== Sus scrofa XP_003359859.2 – transportin-1 isoform X2 ==

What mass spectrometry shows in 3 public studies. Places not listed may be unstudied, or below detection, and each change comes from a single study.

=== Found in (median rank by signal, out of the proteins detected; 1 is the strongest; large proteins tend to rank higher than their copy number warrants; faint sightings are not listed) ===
muscle satellite cells — rank 480 of 2700 (1 study)
skeletal muscle (upper arm) — rank 660 of 1600 (1 study)
skeletal muscle (thigh) — rank 830 of 1700 (1 study)
skeletal muscle — rank 1200 of 2100 (1 study)
heart — rank 1100 of 1700 (1 study)